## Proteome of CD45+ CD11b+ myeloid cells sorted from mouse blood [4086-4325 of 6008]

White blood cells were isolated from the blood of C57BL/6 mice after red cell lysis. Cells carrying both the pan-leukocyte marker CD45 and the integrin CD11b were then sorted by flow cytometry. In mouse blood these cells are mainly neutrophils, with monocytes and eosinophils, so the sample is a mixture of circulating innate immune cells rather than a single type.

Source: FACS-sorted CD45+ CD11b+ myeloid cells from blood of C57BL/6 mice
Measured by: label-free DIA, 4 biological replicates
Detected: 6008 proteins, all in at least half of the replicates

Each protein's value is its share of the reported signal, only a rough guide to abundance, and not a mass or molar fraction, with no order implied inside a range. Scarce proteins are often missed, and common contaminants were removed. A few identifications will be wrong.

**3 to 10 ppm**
Acot8 [P58137]
Actr5 [Q80US4]
Agfg2 [Q80WC7]
Ahsa2 [Q8N9S3]
Ahsg [P29699]
Aim2 [Q91VJ1]
Akr1c13 [Q8VC28]
Alg11 [Q3TZM9]
Anxa8 [O35640]
Aoc1 [Q8JZQ5]
Apoh [Q01339]
Araf [P04627]
Asap2 [Q7SIG6]
Asrgl1 [Q8C0M9]
Atp11c [E9QKK8]
Bag5 [Q8CI32]
Bcl2 [P10417]
Bkgd [Q91V76]
Bloc1s6 [Q9R0C0]
Brd1 [G5E8P1]
Capn5 [O08688]
Cbll1 [Q9JIY2]
Ccdc127 [Q3TC33]
Cdh2 [P15116]
Cemip [Q8BI06]
Cep120 [Q7TSG1]
Clk3 [O35492]
Cln6 [Q3U466]
Clstn1 [Q9EPL2]
Cmip [Q9D486]
Cmss1 [Q9CZT6]
Cog5 [Q8C0L8]
Cog7 [Q3UM29]
Cox15 [Q8BJ03]
Cox16 [Q9CR63]
Csf1r [P09581]
Cst7 [O89098]
Cstb [Q62426]
Ctnnd1 [P30999]
Cyb561a3 [Q6P1H1]
Cyp39a1 [Q9JKJ9]
Dapp1 [Q9QXT1]
Dcxr [Q91X52]
Ddt [O35215]
Ddx31 [Q6NZQ2]
Ddx60 [E9PZQ1]
Dhrs11 [Q3U0B3]
Dnajc11 [Q5U458]
Dnm3 [Q8BZ98]
Dr1 [Q91WV0]
Dym [Q8CHY3]
Dynll1 [P63168]
Dynlrb1 [P62627]
Eif2d [Q61211]
Eloc [P83940]
Eny2 [Q9JIX0]
Eps15 [P42567]
Eps15l1 [Q60902]
Exosc3 [Q7TQK4]
Exosc6 [Q8BTW3]
Fam20b [Q8VCS3]
Fam91a1 [Q3UVG3]
Fat4 [Q2PZL6]
Fntb [Q8K2I1]
Fra10ac1 [Q8BP78]
Fundc2 [Q9D6K8]
Fxr2 [A0A991EKZ2]
Gc [P21614]
Gcnt2 [Q7TPQ8]
Gmpr [Q9DCZ1]
Gopc [Q8BH60]
Gramd1b [Q80TI0]
Ifi203 [E9QAN9]
Ifi211 [P0DOV1]
Il1b [P10749]
Ints2 [Q80UK8]
Irf2bp2 [E9Q1P8]
Itpa [Q9D892]
Kansl2 [Q8BQR4]
Kmt2b [O08550]
Lin7c [O88952]
Lmtk2 [Q3TYD6]
Ltbp1 [Q8CG19]
Lxn [P70202]
Map3k15 [A2AQW0]
Map7d1 [A2AJI0]
Matn3 [O35701]
Met [P16056]
Mmrn1 [B2RPV6]
Mrpl45 [Q9D0Q7]
Mrpl53 [Q9D1H8]
Mtatp8 [P03930]
Mtdh [Q80WJ7]
N4bp1 [Q6A037]
Ncapg2 [Q6DFV1]
Ncaph2 [Q8BSP2]
Ndufs4 [Q9CXZ1]
Nectin4 [Q8R007]
Nfatc3 [B5B2U2]
Nip7 [Q9CXK8]
Nmt2 [O70311]
Nol9 [Q3TZX8]
Nt5c3b [Q3UFY7]
Nup37 [Q9CWU9]
Nutf2 [P61971]
Ogg1 [O08760]
Olfml2a [Q8BHP7]
Pctp [Q5SV41]
Pdhx [Q8BKZ9]
Pfdn5 [Q9WU28]
Phospho1 [Q8R2H9]
Pikfyve [Q9Z1T6]
Pitpnc1 [Q8K4R4]
Pls1 [Q3V0K9]
Pnpt1 [Q8K1R3]
Pofut2 [Q8VHI3]
Pole3 [Q9JKP7]
Ppa2 [Q91VM9]
Prim1 [P20664]
Prpf18 [Q8BM39]
Pygm [Q9WUB3]
Rassf3 [Q99P51]
Rbp4 [Q00724]
Rgl2 [Q61193]
Rmdn1 [Q9DCV4]
Rmdn2 [Q8BSE0]
Rngtt [O55236]
rp9 [P97762]
Rprd2 [Q6NXI6]
Rps6ka4 [Q9Z2B9]
Sacs [Q9JLC8]
Scfd2 [Q8BTY8]
Scyl3 [Q9DBQ7]
Selenof [Q9ERR7]
Sh2d1a [O88890]
Sh3bp2 [Q3UD40]
Slc15a4 [Q91W98]
Slc1a5 [Q9ESU7]
Slc25a17 [O70579]
Slc4a2 [P13808]
Slfn2 [Q9Z0I6]
Slmap [Q3URD3]
Smn1 [P97801]
Smpd2 [O70572]
Spen [A2ADB0]
Spg7 [Q3ULF4]
Sqstm1 [Q64337]
Ssu72 [Q9CY97]
St3gal4 [Q91Y74]
Stard3 [Q61542]
Stx12 [Q9ER00]
Stx5 [Q8K1E0]
Taf5l [Q91WQ5]
Taok1 [Q5F2E8]
Tasor [Q69ZR9]
Tbc1d17 [Q8BYH7]
Tbc1d24 [Q3UUG6]
Tbcc [Q8VCN9]
Tcf20 [Q9EPQ8]
Timm13 [P62075]
Timm23 [A0A2I3BS49]
Timm29 [Q8BGX2]
Tinf2 [Q9QXG9]
Tmem256 [Q5F285]
Tmx2 [Q9D710]
Tsc2 [Q61037]
Txnip [Q8BG60]
Uba3 [Q8C878]
Ubr1 [O70481]
Uck1 [P52623]
Usp12 [Q9D9M2]
Vps53 [Q8CCB4]
Vta1 [Q9CR26]
Xpo5 [Q924C1]
Xrcc5 [P27641]
Zeb2 [Q9R0G7]
Zfand2b [Q91X58]
Zfp871 [G5E905]
Zmiz2 [Q8CIE2]
Znf385a [Q8VD12]
Znfx1 [Q8R151]

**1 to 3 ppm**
Adam17 [Q9Z0F8]
Atp6ap2 [Q9CYN9]
Bltp3b [A2RSJ4]
C4a [A0AAQ4VMX2]
Cbr4 [Q91VT4]
Cenpa [O35216]
Chmp6 [P0C0A3]
Chst14 [Q80V53]
Clcc1 [Q99LI2]
Dis3l2 [Q8CI75]
Exosc1 [Q9DAA6]
Fn3k [Q9ER35]
Gpr84 [Q8CIM5]
Ifi30 [Q9ESY9]
Kcmf1 [Q80UY2]
Klra2 [E9Q433]
Lama5 [Q61001]
Leng8 [D3YWS8]
Lsm7 [Q9CQQ8]
Mpst [Q99J99]
Mrpl44 [Q9CY73]
Msmo1 [Q9CRA4]
Nelfb [A0A5H1ZRL3]
Nme4 [Q9WV84]
Nxn [P97346]
Pag1 [Q3U1F9]
Phf8 [Q80TJ7]
Pip4k2b [Q80XI4]
Pklr [G3X925]
Plbd2 [Q3TCN2]
Pof1b [Q8K4L4]
Poglut3 [G5E897]
Pon1 [P52430]
Postn [Q62009]
Ppp1r10 [Q80W00]
Prr14 [Q7TPN9]
Ptges2 [Q8BWM0]
Rhot2 [Q8JZN7]
Rida [P52760]
Rnf144a [Q925F3]
Rpp25l [Q99JH1]
Runx2 [Q08775]
Sdf2 [Q9DCT5]
Serpina3n [Q91WP6]
Sf3b5 [Q923D4]
Sh2b1 [Q91ZM2]
Slc29a1 [Q9JIM1]
Smc5 [Q8CG46]
Smpd4 [Q6ZPR5]
Sp2 [Q9D2H6]
Sppl2a [Q9JJF9]
Stk3 [Q9JI10]
Stx16 [Q8BVI5]
Szrd1 [Q6NXN1]
Tbc1d8b [A3KGB4]
Tmc8 [Q7TN58]
Tut4 [B2RX14]
Zc3h14 [Q8BJ05]
Znf583 [Q3V080]